== Macaca mulatta Argininosuccinate synthase (A0A1D5Q0Q7) ==

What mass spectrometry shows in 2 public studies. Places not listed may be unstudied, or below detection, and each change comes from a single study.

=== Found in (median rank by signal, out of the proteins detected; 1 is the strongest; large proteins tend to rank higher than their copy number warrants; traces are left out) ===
  liver; no. 3400 of 4900 (1 study)

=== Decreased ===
  gestation day 135 vs day 85 — albumin-depleted amniotic fluid from pregnant rhesus macaques — 1.8-fold (n=7)
  gestation day 135 vs day 110 — albumin-depleted amniotic fluid from pregnant rhesus macaques — 2.3-fold (n=7)